PF3D7_1122400 – Uncharacterized protein in Plasmodium falciparum

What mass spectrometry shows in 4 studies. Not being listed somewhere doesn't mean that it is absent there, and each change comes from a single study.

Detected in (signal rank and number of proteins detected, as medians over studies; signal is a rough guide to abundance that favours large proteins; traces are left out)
- cultured cells	rank 960 of 3800 (2 studies, 840 to 1100)
- gametocytes	rank 1200 of 4300 (1 study)
- asexual blood stage (Plasmodium falciparum with Homo sapiens)	rank 2500 of 5900 (1 study)

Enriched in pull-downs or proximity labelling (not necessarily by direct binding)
- PfSAMS-GFP-BirA pull-down vs wild-type NF54 control pull-down, in streptavidin pull-downs from schizont-stage Plasmodium falciparum NF54 parasites cultured in human erythrocytes: quantified only in PfSAMS BioID (n=3)